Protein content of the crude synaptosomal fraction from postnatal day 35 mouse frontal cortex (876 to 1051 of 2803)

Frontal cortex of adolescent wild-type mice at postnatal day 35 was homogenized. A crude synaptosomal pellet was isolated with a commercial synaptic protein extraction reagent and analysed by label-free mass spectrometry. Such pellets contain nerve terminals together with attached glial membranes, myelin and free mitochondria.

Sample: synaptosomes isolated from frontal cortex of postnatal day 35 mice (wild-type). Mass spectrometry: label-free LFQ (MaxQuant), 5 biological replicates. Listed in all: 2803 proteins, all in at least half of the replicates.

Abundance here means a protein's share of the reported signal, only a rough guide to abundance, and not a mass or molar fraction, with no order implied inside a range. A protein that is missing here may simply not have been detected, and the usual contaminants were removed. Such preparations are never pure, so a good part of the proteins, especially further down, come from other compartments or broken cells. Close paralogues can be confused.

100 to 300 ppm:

| Symbol | Accession | Name | Annotated in |
| --- | --- | --- | --- |
| Abhd12 | Q99LR1 | Lysophosphatidylserine lipase ABHD12 | endoplasmic reticulum and mitochondrion |
| Acot9 | Q9R0X4 | Acyl-coenzyme A thioesterase 9, mitochondrial | mitochondrion |
| Acsbg1 | Q99PU5 | Long-chain-fatty-acid--CoA ligase ACSBG1 | cytoplasm and cytoplasmic vesicle |
| Actn2 | Q9JI91 | Alpha-actinin-2 | cytoplasm and myofibril |
| Adap1 | E9PY16 | ArfGAP with dual PH domains 1 |  |
| Ahsa1 | Q8BK64 | Activator of 90 kDa heat shock protein ATPase homolog 1 | cytoplasm and cytosol |
| Anxa5 | P48036 | Annexin A5 |  |
| Apmap | Q9D7N9 | Adipocyte plasma membrane-associated protein | membrane |
| Arf5 | P84084 | ADP-ribosylation factor 5 | Golgi and cytoplasm |
| Arhgef2 | Q60875 | Rho guanine nucleotide exchange factor 2 | cytoplasm and cytoskeleton |
| Atad1 | Q9D5T0 | Outer mitochondrial transmembrane helix translocase | mitochondrion and peroxisome |
| Atad3a | Q925I1 | ATPase family AAA domain-containing protein 3A | mitochondrion |
| Atp6ap1 | Q9R1Q9 | V-type proton ATPase subunit S1 | endoplasmic reticulum and cytoplasmic vesicle |
| Atp6v1g1 | Q9CR51 | V-type proton ATPase subunit G 1 | apical cell membrane |
| Atp8a1 | P70704 | Phospholipid-transporting ATPase IA | cytoplasmic vesicle and secretory vesicle |
| Bcl2l13 | P59017 | Bcl-2-like protein 13 | mitochondrion |
| Blmh | Q8R016 | Bleomycin hydrolase | cytoplasm and cytoplasmic granule |
| Bpnt1 | Q9Z0S1 | 3'(2'),5'-bisphosphate nucleotidase 1 |  |
| Bri3bp | Q8BXV2 | BRI3-binding protein | mitochondrion |
| C2cd2l | Q80X80 | Phospholipid transfer protein C2CD2L | endoplasmic reticulum and cell membrane |
| Capzb | P47757 | F-actin-capping protein subunit beta | cytoplasm and cytoskeleton |
| Cbarp | Q66L44 | Voltage-dependent calcium channel beta subunit-associated regulatory protein | cytoplasmic vesicle and secretory vesicle |
| Cdc37 | Q61081 | Hsp90 co-chaperone Cdc37 | cytoplasm |
| Cdk5 | P49615 | Cyclin-dependent kinase 5 | nucleus and cytoplasm |
| Cep170b | Q80U49 | Centrosomal protein of 170 kDa protein B | cytoplasm and cytoskeleton |
| Ckap4 | Q8BMK4 | Cytoskeleton-associated protein 4 | endoplasmic reticulum and cell membrane |
| Ckap5 | A2AGT5 | Cytoskeleton-associated protein 5 | cytoplasm and cytoskeleton |
| Cndp2 | Q9D1A2 | Cytosolic non-specific dipeptidase | cytoplasm |
| Cntfr | O88507 | Ciliary neurotrophic factor receptor subunit alpha | cell membrane |
| Cntnap1 | O54991 | Contactin-associated protein 1 | membrane and cell junction |
| Cops7b | Q8BV13 | COP9 signalosome complex subunit 7b | cytoplasm and nucleus |
| Cpe | Q00493 | Carboxypeptidase E | cytoplasmic vesicle and secretory vesicle |
| Cpne5 | Q8JZW4 | Copine-5 | perikaryon and cell projection |
| Cpne6 | Q9Z140 | Copine-6 | cytoplasm and cell membrane |
| Crk | Q64010 | Adapter molecule crk | cytoplasm and cell membrane |
| Crmp1 | Q6P1J1 | Dihydropyrimidinase-related protein 1 |  |
| Ctnnd2 | O35927 | Catenin delta-2 | nucleus and cell junction |
| Cyp46a1 | Q9WVK8 | Cholesterol 24-hydroxylase | endoplasmic reticulum and microsome membrane |
| Dctn1 | O08788 | Dynactin subunit 1 | cytoplasm and cytoskeleton |
| Decr1 | Q9CQ62 | 2,4-dienoyl-CoA reductase [(3E)-enoyl-CoA-producing], mitochondrial | mitochondrion |
| Dnaja1 | P63037 | DnaJ homolog subfamily A member 1 | membrane and cytoplasm |
| Dnajc11 | Q5U458 | DnaJ homolog subfamily C member 11 | mitochondrion |
| Dpp6 | Q9Z218 | A-type potassium channel modulatory protein DPP6 | cell membrane |
| Dync1i1 | O88485 | Cytoplasmic dynein 1 intermediate chain 1 | cytoplasm and chromosome |
| Dync1li2 | Q6PDL0 | Cytoplasmic dynein 1 light intermediate chain 2 | cytoplasm and cytoskeleton |
| Dynlrb1 | P62627 | Dynein light chain roadblock-type 1 | cytoplasm and cytoskeleton |
| Dynlt3 | P56387 | Dynein light chain Tctex-type 3 | nucleus and cytoplasm |
| Eif1/Eif1b | P48024 | Eukaryotic translation initiation factor 1 | cytoplasm |
| Eif2s1 | Q6ZWX6 | Eukaryotic translation initiation factor 2 subunit 1 | cytoplasm and stress granule |
| Eif4e | P63073 | Eukaryotic translation initiation factor 4E | cytoplasm and p-body |
| Elob | P62869 | Elongin-B | nucleus |
| Ensa | P60840 | Alpha-endosulfine | cytoplasm |
| Etfdh | Q921G7 | Electron transfer flavoprotein-ubiquinone oxidoreductase, mitochondrial | mitochondrion |
| Ewsr1 | Q61545 | RNA-binding protein EWS | nucleus and cytoplasm |
| Exog | Q8C163 | Nuclease EXOG, mitochondrial | mitochondrion |
| Ezr | P26040 | Ezrin | apical cell membrane and cell projection |
| Fahd2a | Q3TC72 | Oxaloacetate tautomerase Fahd2a, mitochondrial | mitochondrion |
| Fam162a | Q9D6U8 | Protein FAM162A | mitochondrion |
| Farsa | Q8C0C7 | Phenylalanine--tRNA ligase alpha subunit | cytoplasm |
| Fbxl16 | A2RT62 | F-box/LRR-repeat protein 16 |  |
| Fbxo2 | Q80UW2 | F-box only protein 2 | cytoplasm and microsome membrane |
| Fech | P22315 | Ferrochelatase, mitochondrial | mitochondrion |
| Fhl1 | P97447 | Four and a half LIM domains protein 1 | cytoplasm and nucleus |
| Fmnl2 | A2APV2 | Formin-like protein 2 |  |
| Gad1 | P48318 | Glutamate decarboxylase 1 |  |
| Gmfb | Q9CQI3 | Glia maturation factor beta |  |
| Gna13 | P27601 | Guanine nucleotide-binding protein subunit alpha-13 | membrane and melanosome |
| Gnai3 | Q9DC51 | Guanine nucleotide-binding protein G(i) subunit alpha-3 | cytoplasm and cell membrane |
| Gnal | Q8CGK7 | Guanine nucleotide-binding protein G(olf) subunit alpha | cell membrane |
| Gnb4 | P29387 | Guanine nucleotide-binding protein subunit beta-4 |  |
| Gpc1 | Q9QZF2 | Glypican-1 | cell membrane and endosome |
| Gpx4 | O70325 | Phospholipid hydroperoxide glutathione peroxidase GPX4 | mitochondrion and cytoplasm |
| Grb2 | Q60631 | Growth factor receptor-bound protein 2 | nucleus and cytoplasm |
| Gsk3a | Q2NL51 | Glycogen synthase kinase-3 alpha |  |
| Hgs | Q99LI8 | Hepatocyte growth factor-regulated tyrosine kinase substrate | cytoplasm and early endosome membrane |
| Hibadh | Q99L13 | 3-hydroxyisobutyrate dehydrogenase, mitochondrial | mitochondrion |
| Hnrnpa1 | P49312 | Heterogeneous nuclear ribonucleoprotein A1 | nucleus and cytoplasm |
| Hspa2 | P17156 | Heat shock-related 70 kDa protein 2 | cytoplasm and cytoskeleton |
| Iqsec2 | Q5DU25 | IQ motif and SEC7 domain-containing protein 2 | cytoplasm |
| Itm2c | Q91VK4 | Integral membrane protein 2C | lysosome and cell membrane |
| Itpka | Q8R071 | Inositol-trisphosphate 3-kinase A | cytoplasm and cytoskeleton |
| Kcna2 | P63141 | Potassium voltage-gated channel subfamily A member 2 | cell membrane and membrane |
| Kctd12 | Q6WVG3 | BTB/POZ domain-containing protein KCTD12 | presynaptic cell membrane and postsynaptic cell membrane |
| Kiaa1549 | Q68FD9 | UPF0606 protein KIAA1549 | membrane and cell projection |
| Lin7c | O88952 | Protein lin-7 homolog C | cell membrane and basolateral cell membrane |
| Lrp1 | Q91ZX7 | Prolow-density lipoprotein receptor-related protein 1 | cell membrane and membrane |
| Lrpprc | Q6PB66 | Leucine-rich PPR motif-containing protein, mitochondrial | mitochondrion and nucleus |
| Lrrc57 | Q9D1G5 | Leucine-rich repeat-containing protein 57 | membrane |
| Marchf5 | Q3KNM2 | E3 ubiquitin-protein ligase MARCHF5 | mitochondrion and endoplasmic reticulum |
| Mark1 | Q8VHJ5 | Serine/threonine-protein kinase MARK1 | cell membrane and cytoplasm |
| Mob4 | Q6PEB6 | MOB-like protein phocein | cytoplasm and perinuclear region |
| Mpst | Q99J99 | 3-mercaptopyruvate sulfurtransferase | cytoplasm and mitochondrion |
| Myo18a | Q9JMH9 | Unconventional myosin-XVIIIa | Golgi and cytoplasm |
| Nap1l4 | Q78ZA7 | Nucleosome assembly protein 1-like 4 | nucleus and cytoplasm |
| Nars1 | Q8BP47 | Asparagine--tRNA ligase, cytoplasmic | cytoplasm |
| Nebl | Q9DC07 | LIM zinc-binding domain-containing Nebulette | cytoplasm |
| Nectin1 | Q9JKF6 | Nectin-1 | cell membrane and cell junction |
| Nefh | P19246 | Neurofilament heavy polypeptide | cytoplasm and cytoskeleton |
| Npm1 | Q61937 | Nucleophosmin | nucleus and nucleolus |
| Nrxn3 | Q6P9K9 | Neurexin-3 | presynaptic cell membrane |
| Nsfl1c | Q9CZ44 | NSFL1 cofactor p47 | nucleus and Golgi |
| Nt5c | Q9JM14 | 5'(3')-deoxyribonucleotidase, cytosolic type | cytoplasm |
| Oat | P29758 | Ornithine aminotransferase, mitochondrial | mitochondrion |
| Ociad1 | Q9CRD0 | OCIA domain-containing protein 1 | endosome |
| Ogt | Q8CGY8 | UDP-N-acetylglucosamine--peptide N-acetylglucosaminyltransferase 110 kDa subunit | cytoplasm and nucleus |
| Pcyox1 | Q9CQF9 | Prenylcysteine oxidase 1 | lysosome |
| Pgm1 | Q9D0F9 | Phosphoglucomutase-1 | cytoplasm |
| Pip4k2c | Q91XU3 | Phosphatidylinositol 5-phosphate 4-kinase type-2 gamma | endoplasmic reticulum and cytoplasm |
| Pkp4 | Q68FH0 | Plakophilin-4 | cell junction and desmosome |
| Plppr2 | Q8VCY8 | Phospholipid phosphatase-related protein type 2 | membrane |
| Ppa2 | Q91VM9 | Inorganic pyrophosphatase 2, mitochondrial | mitochondrion |
| Ppfia3 | P60469 | Liprin-alpha-3 | cytoplasm and cytoplasmic vesicle |
| Ppid | Q9CR16 | Peptidyl-prolyl cis-trans isomerase D | cytoplasm and nucleus |
| Ppm1h | Q3UYC0 | Protein phosphatase 1H | nucleus and cytoplasm |
| Ppp1r7 | Q3UM45 | Protein phosphatase 1 regulatory subunit 7 | nucleus |
| Ppp1r9a | Q7TN74 | Neurabin-1 |  |
| Ppp2r5e | Q61151 | Serine/threonine-protein phosphatase 2A 56 kDa regulatory subunit epsilon isoform | cytoplasm |
| Ppp3r1 | Q63810 | Calcineurin subunit B type 1 | cytoplasm and cytosol |
| Ppp5c | Q60676 | Serine/threonine-protein phosphatase 5 | nucleus and cytoplasm |
| Prkar1a | Q9DBC7 | cAMP-dependent protein kinase type I-alpha regulatory subunit | cell membrane |
| Prkar1b | P12849 | cAMP-dependent protein kinase type I-beta regulatory subunit | cell membrane |
| Prkcsh | O08795 | Glucosidase 2 subunit beta | endoplasmic reticulum |
| Prrt1 | O35449 | Proline-rich transmembrane protein 1 | cell membrane and synapse |
| Psma1 | Q9R1P4 | Proteasome subunit alpha type-1 | cytoplasm and nucleus |
| Psma2 | P49722 | Proteasome subunit alpha type-2 | cytoplasm and nucleus |
| Psma3 | O70435 | Proteasome subunit alpha type-3 | cytoplasm and nucleus |
| Psma4 | Q9R1P0 | Proteasome subunit alpha type-4 | cytoplasm and nucleus |
| Psmb2 | Q9R1P3 | Proteasome subunit beta type-2 | cytoplasm and nucleus |
| Psmb3 | Q9R1P1 | Proteasome subunit beta type-3 | cytoplasm and nucleus |
| Psmc1 | P62192 | 26S proteasome regulatory subunit 4 | cytoplasm and nucleus |
| Psmd4 | O35226 | 26S proteasome non-ATPase regulatory subunit 4 |  |
| Ptpa | P58389 | Serine/threonine-protein phosphatase 2A activator | cytoplasm and nucleus |
| Ptpn23 | Q6PB44 | Tyrosine-protein phosphatase non-receptor type 23 | nucleus and cytoplasm |
| Ptprs | B0V2N1 | Receptor-type tyrosine-protein phosphatase S | cell membrane and cell projection |
| Rap2a | Q80ZJ1 | Ras-related protein Rap-2a | midbody and cell projection |
| Rap2b | P61226 | Ras-related protein Rap-2b | recycling endosome membrane |
| Rer1 | Q9CQU3 | Protein RER1 | Golgi |
| Rheb | Q921J2 | GTP-binding protein Rheb | endomembrane system and lysosome |
| Rhot1 | Q8BG51 | Mitochondrial Rho GTPase 1 | mitochondrion |
| Rogdi | Q3TDK6 | Protein rogdi homolog | nucleus and presynapse |
| Romo1 | P60603 | Reactive oxygen species modulator 1 | mitochondrion |
| Rpl19 | P84099 | Large ribosomal subunit protein eL19 | cytoplasm |
| Rpl9 | P51410 | Large ribosomal subunit protein uL6 | cytoplasm |
| Sars1 | P26638 | Serine--tRNA ligase, cytoplasmic | cytoplasm and nucleus |
| Sccpdh | Q8R127 | Saccharopine dehydrogenase-like oxidoreductase |  |
| Sdc3 | Q64519 | Syndecan-3 | cell membrane |
| Sec22b | O08547 | Vesicle-trafficking protein SEC22b | endoplasmic reticulum and Golgi |
| Sfpq | Q8VIJ6 | Splicing factor, proline- and glutamine-rich | nucleus and cytoplasm |
| Slc25a23 | Q6GQS1 | Mitochondrial adenyl nucleotide antiporter SLC25A23 | mitochondrion |
| Slc4a1 | P04919 | Band 3 anion transport protein | cell membrane and basolateral cell membrane |
| Slc7a5 | Q9Z127 | Large neutral amino acids transporter small subunit 1 | apical cell membrane and cell membrane |
| Sort1 | Q6PHU5 | Sortilin | Golgi and endosome membrane |
| Stam | P70297 | Signal transducing adapter molecule 1 | cytoplasm and early endosome membrane |
| Strap | Q9Z1Z2 | Serine-threonine kinase receptor-associated protein | cytoplasm and nucleus |
| Strn4 | P58404 | Striatin-4 | cytoplasm and membrane |
| Stx7 | O70439 | Syntaxin-7 | early endosome membrane |
| Stxbp5 | Q8K400 | Syntaxin-binding protein 5 | cytoplasm and cell membrane |
| Sub1 | P11031 | Activated RNA polymerase II transcriptional coactivator p15 | nucleus |
| Syt2 | P46097 | Synaptotagmin-2 | cytoplasmic vesicle and secretory vesicle |
| Tbc1d24 | Q3UUG6 | TBC1 domain family member 24 | cell membrane and cytoplasm |
| Tf | Q921I1 | Serotransferrin | secreted |
| Tmed7 | D3YZZ5 | Transmembrane emp24 domain-containing protein 7 |  |
| Tmem11 | Q8BK08 | Transmembrane protein 11, mitochondrial | mitochondrion |
| Tmem256 | Q5F285 | Transmembrane protein 256 | membrane |
| Tmem65 | Q4VAE3 | Transmembrane protein 65 | cell membrane and mitochondrion |
| Tmx2 | Q9D710 | Thioredoxin-related transmembrane protein 2 | endoplasmic reticulum and mitochondrion |
| Tprg1l | Q9DBS2 | Tumor protein p63-regulated gene 1-like protein | cytoplasmic vesicle and secretory vesicle |
| Trim2 | Q9ESN6 | Tripartite motif-containing protein 2 | cytoplasm |
| Ugp2 | Q91ZJ5 | UTP--glucose-1-phosphate uridylyltransferase | cytoplasm |
| Unc13a | Q4KUS2 | Protein unc-13 homolog A | cytoplasm and cell membrane |
| Usp14 | Q9JMA1 | Ubiquitin carboxyl-terminal hydrolase 14 | cytoplasm and cell membrane |
| Usp47 | Q8BY87 | Ubiquitin carboxyl-terminal hydrolase 47 | cytoplasm |
| Vat1 | Q62465 | Synaptic vesicle membrane protein VAT-1 homolog | cytoplasm and mitochondrion |
| Vcan | Q62059 | Versican core protein | secreted and extracellular space |
| Vti1b | O88384 | Vesicle transport through interaction with t-SNAREs homolog 1B | early endosome membrane and late endosome membrane |
| Wbp2 | P97765 | WW domain-binding protein 2 | cytoplasm and nucleus |